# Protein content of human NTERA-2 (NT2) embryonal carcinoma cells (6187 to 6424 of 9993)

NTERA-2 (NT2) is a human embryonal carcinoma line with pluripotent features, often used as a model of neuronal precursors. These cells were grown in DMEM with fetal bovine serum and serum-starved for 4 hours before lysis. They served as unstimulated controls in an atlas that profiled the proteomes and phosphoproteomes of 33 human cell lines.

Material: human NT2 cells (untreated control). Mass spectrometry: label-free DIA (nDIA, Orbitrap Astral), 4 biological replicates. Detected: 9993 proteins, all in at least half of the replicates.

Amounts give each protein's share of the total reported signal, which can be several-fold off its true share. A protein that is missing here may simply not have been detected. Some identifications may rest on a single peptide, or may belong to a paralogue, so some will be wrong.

| Rank | Gene | Description | Abundance (ppm) |
| --- | --- | --- | --- |
| 6187 | ABHD6 | Monoacylglycerol lipase ABHD6 | 10 |
| 6188 | BOLA3 | BolA-like protein 3 | 10 |
| 6189 | NHSL1 | NHS-like protein 1 | 10 |
| 6190 | CBR4 | 3-oxoacyl-[acyl-carrier-protein] reductase | 10 |
| 6191 | ARHGEF5 | Rho guanine nucleotide exchange factor 5 | 10 |
| 6192 | PPFIA3 | Liprin-alpha-3 | 10 |
| 6193 | TWNK | Twinkle mtDNA helicase | 10 |
| 6194 | ATN1 | Atrophin-1 | 10 |
| 6195 | ZNF136 | Zinc finger protein 136 | 10 |
| 6196 | FGD1 | FYVE, RhoGEF and PH domain-containing protein 1 | 10 |
| 6197 | MALT1 | Mucosa-associated lymphoid tissue lymphoma translocation protein 1 | 10 |
| 6198 | NADSYN1 | Glutamine-dependent NAD(+) synthetase | 10 |
| 6199 | FAM32A | Protein FAM32A | 10 |
| 6200 | MAPRE3 | Microtubule-associated protein RP/EB family member 3 | 10 |
| 6201 | RMC1 | Regulator of MON1-CCZ1 complex | 10 |
| 6202 | MAGED4 | Melanoma-associated antigen D4 | 10 |
| 6203 | SLC2A4 | Solute carrier family 2, facilitated glucose transporter member 4 | 10 |
| 6204 | RNF149 | E3 ubiquitin-protein ligase RNF149 | 10 |
| 6205 | SESN2 | Sestrin-2 | 10 |
| 6206 | TMEM132A | Transmembrane protein 132A | 10 |
| 6207 | BLTP2 | Bridge-like lipid transfer protein family member 2 | 10 |
| 6208 | GSTA4 | Glutathione S-transferase A4 | 10 |
| 6209 | FBXO3 | F-box only protein 3 | 10 |
| 6210 | SORBS2 | Sorbin and SH3 domain-containing protein 2 | 10 |
| 6211 | KLF16 | Krueppel-like factor 16 | 10 |
| 6212 | UBTD2 | Ubiquitin domain-containing protein 2 | 10 |
| 6213 | SAYSD1 | SAYSvFN domain-containing protein 1 | 10 |
| 6214 | DLG5 | Disks large homolog 5 | 10 |
| 6215 | CA4 | Carbonic anhydrase 4 | 10 |
| 6216 | BCL2L12 | Bcl-2-like protein 12 | 10 |
| 6217 | BAP1 | Ubiquitin carboxyl-terminal hydrolase BAP1 | 10 |
| 6218 | DGKZ | Diacylglycerol kinase zeta | 10 |
| 6219 | ING2 | Inhibitor of growth protein 2 | 10 |
| 6220 | RAB31 | Ras-related protein Rab-31 | 10 |
| 6221 | PCGF1 | Polycomb group RING finger protein 1 | 10 |
| 6222 | OSBPL6 | Oxysterol-binding protein-related protein 6 | 10 |
| 6223 | PLSCR3 | Phospholipid scramblase 3 | 10 |
| 6224 | CCNDBP1 | Cyclin-D1-binding protein 1 | 10 |
| 6225 | ELAVL4 | ELAV-like protein 4 | 10 |
| 6226 | ATE1 | Arginyl-tRNA--protein transferase 1 | 10 |
| 6227 | DENND10 | DENN domain-containing protein 10 | 10 |
| 6228 | TAF5L | TAF5-like RNA polymerase II p300/CBP-associated factor-associated factor 65 kDa subunit 5L | 10 |
| 6229 | CPNE2 | Copine-2 | 10 |
| 6230 | ACTR6 | Actin-related protein 6 | 10 |
| 6231 | XKR8 | XK-related protein 8 | 10 |
| 6232 | DNAJC17 | DnaJ homolog subfamily C member 17 | 10 |
| 6233 | CEP135 | Centrosomal protein of 135 kDa | 10 |
| 6234 | SEPSECS | O-phosphoseryl-tRNA(Sec) selenium transferase | 10 |
| 6235 | LRP8 | Low-density lipoprotein receptor-related protein 8 | 10 |
| 6236 | ZFP36L2 | mRNA decay activator protein ZFP36L2 | 10 |
| 6237 | TEFM | Transcription elongation factor, mitochondrial | 10 |
| 6238 | ANKRD27 | Ankyrin repeat domain-containing protein 27 | 10 |
| 6239 | TOGARAM2 | TOG array regulator of axonemal microtubules protein 2 | 10 |
| 6240 | YY2 | Transcription factor YY2 | 10 |
| 6241 | MED26 | Mediator of RNA polymerase II transcription subunit 26 | 10 |
| 6242 | USP44 | Ubiquitin carboxyl-terminal hydrolase 44 | 10 |
| 6243 | MADD | MAP kinase-activating death domain protein | 10 |
| 6244 | ZC4H2 | Zinc finger C4H2 domain-containing protein | 10 |
| 6245 | FHIP1B | FHF complex subunit HOOK-interacting protein 1B | 9.9 |
| 6246 | KCTD9 | BTB/POZ domain-containing protein KCTD9 | 9.9 |
| 6247 | LIMK2 | LIM domain kinase 2 | 9.9 |
| 6248 | MPC2 | Mitochondrial pyruvate carrier 2 | 9.9 |
| 6249 | SNX33 | Sorting nexin-33 | 9.9 |
| 6250 | ZC3HAV1L | Zinc finger CCCH-type antiviral protein 1-like | 9.9 |
| 6251 | NRP2 | Neuropilin-2 | 9.9 |
| 6252 | TENM3 | Teneurin-3 | 9.9 |
| 6253 | RAD54L2 | Helicase ARIP4 | 9.9 |
| 6254 | EXTL3 | Exostosin-like 3 | 9.9 |
| 6255 | CNOT6L | CCR4-NOT transcription complex subunit 6-like | 9.9 |
| 6256 | KLHL22 | Kelch-like protein 22 | 9.9 |
| 6257 | INTS15 | Integrator complex subunit 15 | 9.9 |
| 6258 | PHACTR2 | Phosphatase and actin regulator 2 | 9.9 |
| 6259 | GDE1 | Glycerophosphodiester phosphodiesterase 1 | 9.9 |
| 6260 | LRRC1 | Leucine-rich repeat-containing protein 1 | 9.9 |
| 6261 | CERS5 | Ceramide synthase 5 | 9.9 |
| 6262 | MYO19 | Unconventional myosin-XIX | 9.9 |
| 6263 | BPIFB1 | BPI fold-containing family B member 1 | 9.9 |
| 6264 | GABRB3 | Gamma-aminobutyric acid receptor subunit beta-3 | 9.9 |
| 6265 | GTF2H1 | General transcription factor IIH subunit 1 | 9.9 |
| 6266 | NCAPH2 | Condensin-2 complex subunit H2 | 9.8 |
| 6267 | COA1 | Cytochrome c oxidase assembly factor 1 homolog | 9.8 |
| 6268 | RANGRF | Ran guanine nucleotide release factor | 9.8 |
| 6269 | MMADHC | Cobalamin trafficking protein CblD | 9.8 |
| 6270 | PAXIP1 | PAX-interacting protein 1 | 9.8 |
| 6271 | ABL1 | Tyrosine-protein kinase ABL1 | 9.8 |
| 6272 | MAPKAP1 | Target of rapamycin complex 2 subunit MAPKAP1 | 9.8 |
| 6273 | BTBD2 | BTB/POZ domain-containing protein 2 | 9.8 |
| 6274 | ANKRD40CL | Putative ANKRD40 C-terminal-like protein | 9.8 |
| 6275 | GMEB1 | Glucocorticoid modulatory element-binding protein 1 | 9.8 |
| 6276 | TK2 | Thymidine kinase 2, mitochondrial | 9.8 |
| 6277 | MBNL1 | Muscleblind-like protein 1 | 9.8 |
| 6278 | TTC21B | Tetratricopeptide repeat protein 21B | 9.8 |
| 6279 | TBC1D20 | TBC1 domain family member 20 | 9.8 |
| 6280 | METTL17 | Ribosome assembly protein METTL17, mitochondrial | 9.8 |
| 6281 | GLCCI1 | Glucocorticoid-induced transcript 1 protein | 9.8 |
| 6282 | FITM2 | Acyl-coenzyme A diphosphatase FITM2 | 9.8 |
| 6283 | DNAJC25 | DnaJ homolog subfamily C member 25 | 9.8 |
| 6284 | FAM107B | Protein FAM107B | 9.8 |
| 6285 | SEPTIN1 | Septin-1 | 9.8 |
| 6286 | LENG1 | Leukocyte receptor cluster member 1 | 9.8 |
| 6287 | IFITM2 | Interferon-induced transmembrane protein 2 | 9.8 |
| 6288 | YOD1 | Ubiquitin thioesterase OTU1 | 9.8 |
| 6289 | GLB1L2 | Beta-galactosidase-1-like protein 2 | 9.8 |
| 6290 | MTO1 | 5-taurinomethyluridine-[tRNA] synthase subunit MTO1, mitochondrial | 9.8 |
| 6291 | TUBGCP5 | Gamma-tubulin complex component 5 | 9.7 |
| 6292 | AIG1 | Androgen-induced gene 1 protein | 9.7 |
| 6293 | NCAM1 | Neural cell adhesion molecule 1 | 9.7 |
| 6294 | ARL14EP | ARL14 effector protein | 9.7 |
| 6295 | PEX13 | Peroxisomal membrane protein PEX13 | 9.7 |
| 6296 | ZNF121 | Zinc finger protein 121 | 9.7 |
| 6297 | ZNF316 | Zinc finger protein 316 | 9.7 |
| 6298 | CDK2AP1 | Cyclin-dependent kinase 2-associated protein 1 | 9.7 |
| 6299 | SCRN3 | Secernin-3 | 9.7 |
| 6300 | REL | Proto-oncogene c-Rel | 9.7 |
| 6301 | GTPBP2 | GTP-binding protein 2 | 9.7 |
| 6302 | KLHL12 | Kelch-like protein 12 | 9.7 |
| 6303 | FAM98C | Protein FAM98C | 9.7 |
| 6304 | FANCB | Fanconi anemia group B protein | 9.7 |
| 6305 | WRAP53 | Telomerase Cajal body protein 1 | 9.7 |
| 6306 | NDUFAF6 | NADH dehydrogenase (ubiquinone) complex I, assembly factor 6 | 9.7 |
| 6307 | TIMP1 | Metalloproteinase inhibitor 1 | 9.7 |
| 6308 | NCOA6 | Nuclear receptor coactivator 6 | 9.7 |
| 6309 | UNK | RING finger protein unkempt homolog | 9.7 |
| 6310 | PI4KB | Phosphatidylinositol 4-kinase beta | 9.7 |
| 6311 | USP40 | Ubiquitin carboxyl-terminal hydrolase 40 | 9.7 |
| 6312 | DXO | Decapping and exoribonuclease protein | 9.7 |
| 6313 | SIPA1 | Signal-induced proliferation-associated protein 1 | 9.7 |
| 6314 | D2HGDH | D-2-hydroxyglutarate dehydrogenase, mitochondrial | 9.7 |
| 6315 | MTFR1 | Mitochondrial fission regulator 1 | 9.6 |
| 6316 | TRIM46 | Tripartite motif-containing protein 46 | 9.6 |
| 6317 | HSPG2 | Basement membrane-specific heparan sulfate proteoglycan core protein | 9.6 |
| 6318 | RRN3 | RNA polymerase I-specific transcription initiation factor RRN3 | 9.6 |
| 6319 | TFAP4 | Transcription factor AP-4 | 9.6 |
| 6320 | PSMC3IP | Homologous-pairing protein 2 homolog | 9.6 |
| 6321 | EIF4ENIF1 | Eukaryotic translation initiation factor 4E transporter | 9.6 |
| 6322 | ATG2B | Autophagy-related protein 2 homolog B | 9.6 |
| 6323 | DHRS1 | Dehydrogenase/reductase SDR family member 1 | 9.6 |
| 6324 | HAUS2 | HAUS augmin-like complex subunit 2 | 9.6 |
| 6325 | SAP30 | Histone deacetylase complex subunit SAP30 | 9.6 |
| 6326 | QSER1 | Glutamine and serine-rich protein 1 | 9.6 |
| 6327 | GPRC5C | G-protein coupled receptor family C group 5 member C | 9.6 |
| 6328 | CACNB3 | Voltage-dependent L-type calcium channel subunit beta-3 | 9.6 |
| 6329 | TOM1L2 | TOM1-like protein 2 | 9.6 |
| 6330 | NAA38 | N-alpha-acetyltransferase 38, NatC auxiliary subunit | 9.6 |
| 6331 | CHCHD7 | Coiled-coil-helix-coiled-coil-helix domain-containing protein 7 | 9.6 |
| 6332 | DENND4B | DENN domain-containing protein 4B | 9.6 |
| 6333 | PCIF1 | mRNA (2'-O-methyladenosine-N(6)-)-methyltransferase | 9.6 |
| 6334 | MED10 | Mediator of RNA polymerase II transcription subunit 10 | 9.6 |
| 6335 | BARD1 | BRCA1-associated RING domain protein 1 | 9.6 |
| 6336 | FBXW9 | F-box/WD repeat-containing protein 9 | 9.6 |
| 6337 | MOCS3 | Adenylyltransferase and sulfurtransferase MOCS3 | 9.6 |
| 6338 | TNRC6B | Trinucleotide repeat-containing gene 6B protein | 9.5 |
| 6339 | PUS10 | tRNA pseudouridine synthase Pus10 | 9.5 |
| 6340 | CCDC71 | Coiled-coil domain-containing protein 71 | 9.5 |
| 6341 | VGF | Neurosecretory protein VGF | 9.5 |
| 6342 | CEP41 | Centrosomal protein of 41 kDa | 9.5 |
| 6343 | ZNF451 | E3 SUMO-protein ligase ZNF451 | 9.5 |
| 6344 | SLC27A1 | Long-chain fatty acid transport protein 1 | 9.5 |
| 6345 | DCX | Neuronal migration protein doublecortin | 9.5 |
| 6346 | PATZ1 | POZ-, AT hook-, and zinc finger-containing protein 1 | 9.5 |
| 6347 | CENPE | Centromere-associated protein E | 9.5 |
| 6348 | STARD13 | StAR-related lipid transfer protein 13 | 9.5 |
| 6349 | FAM193A | Protein FAM193A | 9.5 |
| 6350 | TMEM128 | Transmembrane protein 128 | 9.5 |
| 6351 | STK17A | Serine/threonine-protein kinase 17A | 9.5 |
| 6352 | YAE1 | Protein YAE1 homolog | 9.5 |
| 6353 | SUN2 | SUN domain-containing protein 2 | 9.5 |
| 6354 | B4GALT3 | Beta-1,4-galactosyltransferase 3 | 9.5 |
| 6355 | ZNF512B | Zinc finger protein 512B | 9.5 |
| 6356 | CLYBL | Citramalyl-CoA lyase, mitochondrial | 9.5 |
| 6357 | TTC28 | Tetratricopeptide repeat protein 28 | 9.5 |
| 6358 | IFT122 | Intraflagellar transport protein 122 homolog | 9.5 |
| 6359 | ABCB1 | ATP-dependent translocase ABCB1 | 9.5 |
| 6360 | PKD2 | Polycystin-2 | 9.5 |
| 6361 | ACAD10 | Acyl-CoA dehydrogenase family member 10 | 9.5 |
| 6362 | KRT10 | Keratin, type I cytoskeletal 10 | 9.5 |
| 6363 | THTPA | Thiamine-triphosphatase | 9.5 |
| 6364 | ERCC4 | DNA repair endonuclease XPF | 9.5 |
| 6365 | NSMAF | Protein FAN | 9.5 |
| 6366 | OPHN1 | Oligophrenin-1 | 9.5 |
| 6367 | PRMT9 | Protein arginine N-methyltransferase 9 | 9.5 |
| 6368 | ST6GAL1 | Beta-galactoside alpha-2,6-sialyltransferase 1 | 9.5 |
| 6369 | NR3C1 | Glucocorticoid receptor | 9.5 |
| 6370 | LCK | Tyrosine-protein kinase Lck | 9.5 |
| 6371 | SS18 | Protein SSXT | 9.5 |
| 6372 | SIRT6 | NAD-dependent protein deacylase sirtuin-6 | 9.5 |
| 6373 | OGFOD2 | 2-oxoglutarate and iron-dependent oxygenase domain-containing protein 2 | 9.5 |
| 6374 | ELOVL1 | Very long chain fatty acid elongase 1 | 9.5 |
| 6375 | SARDH | Sarcosine dehydrogenase, mitochondrial | 9.4 |
| 6376 | ARNT | Aryl hydrocarbon receptor nuclear translocator | 9.4 |
| 6377 | ERO1B | ERO1-like protein beta | 9.4 |
| 6378 | PCGF2 | Polycomb group RING finger protein 2 | 9.4 |
| 6379 | AFTPH | Aftiphilin | 9.4 |
| 6380 | SALL3 | Sal-like protein 3 | 9.4 |
| 6381 | DGUOK | Deoxyguanosine kinase, mitochondrial | 9.4 |
| 6382 | UGGT2 | UDP-glucose:glycoprotein glucosyltransferase 2 | 9.4 |
| 6383 | HDAC4 | Histone deacetylase 4 | 9.4 |
| 6384 | TNS1 | Tensin-1 | 9.4 |
| 6385 | LRP6 | Low-density lipoprotein receptor-related protein 6 | 9.4 |
| 6386 | ZBTB2 | Zinc finger and BTB domain-containing protein 2 | 9.4 |
| 6387 | PRR14L | Protein PRR14L | 9.4 |
| 6388 | ACAP3 | Arf-GAP with coiled-coil, ANK repeat and PH domain-containing protein 3 | 9.4 |
| 6389 | TCIRG1 | V-type proton ATPase 116 kDa subunit a 3 | 9.4 |
| 6390 | UIMC1 | BRCA1-A complex subunit RAP80 | 9.4 |
| 6391 | SIN3B | Paired amphipathic helix protein Sin3b | 9.4 |
| 6392 | SNX24 | Sorting nexin-24 | 9.4 |
| 6393 | THEMIS2 | Protein THEMIS2 | 9.4 |
| 6394 | NARF | Nuclear prelamin A recognition factor | 9.4 |
| 6395 | PAAT | ATPase PAAT | 9.4 |
| 6396 | RILPL2 | RILP-like protein 2 | 9.4 |
| 6397 | KATNAL1 | Katanin p60 ATPase-containing subunit A-like 1 | 9.4 |
| 6398 | KDF1 | Keratinocyte differentiation factor 1 | 9.4 |
| 6399 | SPRY2 | Protein sprouty homolog 2 | 9.4 |
| 6400 | PGAP1 | GPI inositol-deacylase | 9.3 |
| 6401 | SCARF2 | Scavenger receptor class F member 2 | 9.3 |
| 6402 | TADA1 | Transcriptional adapter 1 | 9.3 |
| 6403 | ZNF423 | Zinc finger protein 423 | 9.3 |
| 6404 | ARHGEF12 | Rho guanine nucleotide exchange factor 12 | 9.3 |
| 6405 | CAMKMT | Calmodulin-lysine N-methyltransferase | 9.3 |
| 6406 | SLC25A32 | Solute carrier family 25 member 32 | 9.3 |
| 6407 | HINT3 | Adenosine 5'-monophosphoramidase HINT3 | 9.3 |
| 6408 | SNX11 | Sorting nexin-11 | 9.3 |
| 6409 | SFXN3 | Sideroflexin-3 | 9.3 |
| 6410 | FNDC3B | Fibronectin type III domain-containing protein 3B | 9.3 |
| 6411 | STK32C | Serine/threonine-protein kinase 32C | 9.3 |
| 6412 | ZNF101 | Zinc finger protein 101 | 9.3 |
| 6413 | CACTIN | Splicing factor Cactin | 9.3 |
| 6414 | ZNF24 | Zinc finger protein 24 | 9.3 |
| 6415 | SYNM | Synemin | 9.3 |
| 6416 | GBX2 | Homeobox protein GBX-2 | 9.3 |
| 6417 | ABHD4 | (Lyso)-N-acylphosphatidylethanolamine lipase | 9.3 |
| 6418 | ARVCF | Splicing regulator ARVCF | 9.3 |
| 6419 | STAT4 | Signal transducer and activator of transcription 4 | 9.3 |
| 6420 | CERS6 | Ceramide synthase 6 | 9.3 |
| 6421 | USE1 | Vesicle transport protein USE1 | 9.3 |
| 6422 | PECR | Peroxisomal trans-2-enoyl-CoA reductase | 9.3 |
| 6423 | MME | Neprilysin | 9.3 |
| 6424 | ADAM9 | Disintegrin and metalloproteinase domain-containing protein 9 | 9.3 |